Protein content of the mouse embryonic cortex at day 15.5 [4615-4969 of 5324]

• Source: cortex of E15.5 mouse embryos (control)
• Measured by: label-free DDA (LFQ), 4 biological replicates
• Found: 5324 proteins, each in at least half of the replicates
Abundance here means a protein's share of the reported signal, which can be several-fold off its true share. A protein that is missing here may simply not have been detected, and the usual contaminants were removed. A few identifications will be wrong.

| gene | abundance (ppm) |
| --- | --- |
| Ngly1 | 12 |
| Trmt6 | 12 |
| Tars2 | 12 |
| Fam20b | 12 |
| Alkbh6 | 12 |
| Gemin7 | 12 |
| Akap8l | 12 |
| Stx18 | 12 |
| Rabgef1 | 12 |
| Slc25a10 | 12 |
| Nuak1 | 12 |
| Ankib1 | 12 |
| Carmil1 | 12 |
| Pisd | 12 |
| Znf148 | 12 |
| Prorsd1 | 12 |
| Senp6 | 12 |
| Plekha5 | 12 |
| Rnf25 | 12 |
| Aida | 12 |
| Smg9 | 12 |
| Pcmtd2 | 12 |
| Chlsn | 12 |
| Xkr7 | 12 |
| Mios | 12 |
| Pacsin3 | 12 |
| Plekho1 | 12 |
| Znf385a | 12 |
| Bicd1 | 12 |
| Ppan | 12 |
| Zwilch | 12 |
| Nf1 | 12 |
| Maea | 12 |
| Man2b1 | 12 |
| Acsl6 | 12 |
| Rgs12 | 12 |
| Tcf3 | 12 |
| Herc2 | 12 |
| Nop16 | 12 |
| Mrpl30 | 12 |
| Snx15 | 12 |
| Mpp1 | 12 |
| Bag4 | 12 |
| Rab33a | 12 |
| Sall2 | 12 |
| Brat1 | 12 |
| Gab2 | 12 |
| Pnpla8 | 12 |
| Cpped1 | 12 |
| Amotl2 | 12 |
| Ano6 | 12 |
| Elf2 | 12 |
| Frmd4b | 12 |
| Ccdc127 | 12 |
| Nbas | 12 |
| Rbm28 | 12 |
| Casp7 | 12 |
| Gpatch11 | 12 |
| Hdac5 | 12 |
| Mrps31 | 12 |
| Timeless | 12 |
| Spata13 | 12 |
| Dbndd1 | 12 |
| Ripk1 | 11 |
| Pask | 11 |
| Diaph2 | 11 |
| Tipin | 11 |
| Cep55 | 11 |
| Gpat4 | 11 |
| Mcee | 11 |
| Sdad1 | 11 |
| Gtdc1 | 11 |
| Mapk11 | 11 |
| Reln | 11 |
| Gemin4 | 11 |
| Cwc22 | 11 |
| Asah1 | 11 |
| Cep43 | 11 |
| Suds3 | 11 |
| Tgs1 | 11 |
| Cpox | 11 |
| Fbxl19 | 11 |
| Retreg2 | 11 |
| Acot8 | 11 |
| Atf2 | 11 |
| Cdkal1 | 11 |
| Ubtd2 | 11 |
| Csad | 11 |
| Lats1 | 11 |
| Smim20 | 11 |
| Yap1 | 11 |
| Cit | 11 |
| Iba57 | 11 |
| Lyrm7 | 11 |
| Ccp110 | 11 |
| Trim24 | 11 |
| Samd4b | 11 |
| Ror2 | 11 |
| Gca | 11 |
| Gys1 | 11 |
| Abhd16a | 11 |
| Ahcyl2 | 11 |
| Tmcc1 | 11 |
| Heca | 11 |
| Eri1 | 11 |
| Commd7 | 11 |
| Gpx8 | 11 |
| Gnl3 | 11 |
| Peli1 | 11 |
| Ints2 | 11 |
| Hibadh | 11 |
| Endog | 11 |
| Gigyf1 | 11 |
| Ptgr1 | 11 |
| Pole4 | 11 |
| Pcnx3 | 11 |
| Tor1a | 11 |
| Fgg | 11 |
| Tada1 | 11 |
| Mcm3ap | 11 |
| Trappc12 | 11 |
| Adat2 | 11 |
| Fam133b | 11 |
| Kdm5c | 11 |
| Trappc13 | 11 |
| Upf3b | 11 |
| Anxa3 | 11 |
| Prdm8 | 11 |
| Pcgf2 | 11 |
| Ttc27 | 11 |
| Sbno1 | 11 |
| Pabir1 | 11 |
| Stx17 | 11 |
| Sp4 | 11 |
| Pip4p2 | 11 |
| Selenbp1/Selenbp2 | 11 |
| Tlk1 | 11 |
| Pogz | 11 |
| Mettl9 | 11 |
| Sypl1 | 11 |
| Epc2 | 11 |
| Cpeb4 | 11 |
| Mycbp | 11 |
| Hif1an | 11 |
| Traf3ip1 | 11 |
| Araf | 11 |
| Mfn2 | 11 |
| Washc5 | 11 |
| Map3k4 | 11 |
| Prom1 | 11 |
| Nabp2 | 11 |
| Dhrs7b | 11 |
| Ripor1 | 11 |
| Pou3f2 | 11 |
| Epb41l5 | 11 |
| Gon7 | 11 |
| Uhrf2 | 11 |
| Ncbp3 | 11 |
| Cyp20a1 | 11 |
| Mapk9 | 10 |
| Znf608 | 10 |
| Sco2 | 10 |
| Cdc27 | 10 |
| Haus1 | 10 |
| Rps6kb2 | 10 |
| Sgpp1 | 10 |
| Kif2c | 10 |
| Ptdss2 | 10 |
| Strada | 10 |
| Tspan13 | 10 |
| Hemk2 | 10 |
| Robo1 | 10 |
| Mb21d2 | 10 |
| Agpat5 | 10 |
| Aatf | 10 |
| Flrt2 | 10 |
| Smpd3 | 10 |
| Gpt2 | 10 |
| Rnf11 | 10 |
| Znf711 | 10 |
| Dcaf5 | 10 |
| Stat1 | 10 |
| Ncapd3 | 10 |
| Mrtfb | 10 |
| Otulin | 10 |
| Smoc1 | 10 |
| Wwp2 | 10 |
| Zfp62 | 10 |
| Rab11fip5 | 10 |
| Pdia5 | 10 |
| Gnpda1 | 10 |
| Yju2 | 10 |
| Rxrb/Rxra | 10 |
| Vps13a | 10 |
| Rbm5 | 10 |
| Lama2 | 10 |
| Pdlim5 | 10 |
| Mbnl1 | 10 |
| B3gat3 | 10 |
| Wwox | 10 |
| Cbx2 | 10 |
| Adar | 10 |
| Gpn1 | 10 |
| Peg12 | 10 |
| Map2k7 | 10 |
| Ift74 | 10 |
| Rsrc1 | 10 |
| Ccdc186 | 10 |
| Prkab1 | 10 |
| Cox7a2l | 10 |
| Slc8a1 | 10 |
| Atpaf2 | 10 |
| DSCC1 | 10 |
| Bbip1 | 9.9 |
| Suox | 9.9 |
| Washc3 | 9.9 |
| Smg8 | 9.9 |
| Cdkn2aipnl | 9.9 |
| Rilpl1 | 9.9 |
| Rp2 | 9.8 |
| Stxbp2 | 9.8 |
| Pno1 | 9.8 |
| Bcas3 | 9.8 |
| Ulk1 | 9.8 |
| Apc2 | 9.8 |
| Arhgap39 | 9.8 |
| Lmtk3 | 9.8 |
| Mras | 9.8 |
| Trappc9 | 9.7 |
| Tp53bp2 | 9.7 |
| Ears2 | 9.7 |
| Nup42 | 9.7 |
| Nat10 | 9.7 |
| Sall1/Sall3 | 9.7 |
| Coil | 9.7 |
| Gfod2 | 9.7 |
| Kif5a | 9.7 |
| Cdon | 9.7 |
| Slc8a2 | 9.7 |
| Wdr20 | 9.7 |
| Efnb3 | 9.7 |
| Cmtm4 | 9.7 |
| Golga1 | 9.7 |
| Fhl3 | 9.7 |
| Mtcl1 | 9.7 |
| Tsc22d4 | 9.7 |
| Poglut2 | 9.6 |
| Morc3 | 9.6 |
| Mpp7 | 9.6 |
| Slfn9 | 9.6 |
| Ttc9 | 9.6 |
| Wdr45 | 9.6 |
| Tarbp2 | 9.6 |
| Fbxl16 | 9.6 |
| Znf579 | 9.6 |
| Rif1 | 9.6 |
| Ip6k1 | 9.6 |
| Notch1 | 9.6 |
| Crip1 | 9.6 |
| Arfip2 | 9.6 |
| Nol4 | 9.6 |
| Mef2c | 9.6 |
| Arxes2/Arxes1 | 9.6 |
| Gsdme | 9.5 |
| Mtpap | 9.5 |
| Zfp91 | 9.5 |
| Trip4 | 9.5 |
| Cntn1 | 9.5 |
| Clcn6 | 9.5 |
| Rmdn1 | 9.5 |
| Itga5 | 9.5 |
| Usf2 | 9.5 |
| Tet3 | 9.4 |
| Nde1 | 9.4 |
| Cog3 | 9.4 |
| Ap3m2 | 9.4 |
| Nbn | 9.4 |
| Stxbp6 | 9.4 |
| Spire1 | 9.4 |
| Rab12 | 9.4 |
| Zfp60 | 9.4 |
| Itgav | 9.4 |
| Thoc2 | 9.4 |
| Dnaaf9 | 9.3 |
| Kri1 | 9.3 |
| Trmt1 | 9.3 |
| Yars2 | 9.3 |
| Rsbn1 | 9.3 |
| Mafg | 9.3 |
| Nt5dc3 | 9.3 |
| Lrsam1 | 9.3 |
| Clp1 | 9.3 |
| Pip5k1c/Pip5k1a/Pip5k1b | 9.3 |
| Lars2 | 9.3 |
| Oscp1 | 9.3 |
| Plcb3 | 9.3 |
| Topbp1 | 9.3 |
| Stox2 | 9.3 |
| Nlgn2 | 9.3 |
| Yae1d1 | 9.3 |
| Phf3 | 9.2 |
| Pigt | 9.2 |
| Maip1 | 9.2 |
| Mipep | 9.2 |
| Dgke | 9.1 |
| Klhl22 | 9.1 |
| Mfge8 | 9.1 |
| Kazn | 9.1 |
| Myh14 | 9.1 |
| Ftsj3 | 9.1 |
| Rpia | 9.1 |
| Prmt6 | 9 |
| Elp6 | 9 |
| Emg1 | 9 |
| Haus8 | 9 |
| Mrpl22 | 9 |
| Fut8 | 9 |
| Zdhhc17 | 9 |
| Rab30 | 9 |
| Crat | 9 |
| Ezh2 | 9 |
| Kyat1 | 9 |
| Rex1bd | 9 |
| Tppp | 8.9 |
| Cygb | 8.9 |
| Bcap29 | 8.9 |
| Ag2 | 8.9 |
| Ddx49 | 8.9 |
| Itfg2 | 8.9 |
| Prkar1b | 8.9 |
| Mki67 | 8.9 |
| Ascc3 | 8.9 |
| Q9D9H8 | 8.9 |
| Znf316 | 8.9 |
| Dnaja4 | 8.8 |
| Ddx24 | 8.8 |
| Rsbn1l | 8.8 |
| Cdk5rap3 | 8.8 |
| Pdcd11 | 8.8 |
| Gpcpd1 | 8.7 |
| Agpat3 | 8.7 |
| Kyat3 | 8.7 |
| Bloc1s4 | 8.7 |
| Gne | 8.7 |
| Narf | 8.7 |
| Gpaa1 | 8.7 |
| Ark2n | 8.7 |
| Ctu2 | 8.6 |
| Haus7 | 8.6 |
| Phf21a | 8.6 |
| Rrp9 | 8.6 |
| Ciao2a | 8.6 |
| Micu1 | 8.6 |
| Aup1 | 8.6 |
| Ociad2 | 8.6 |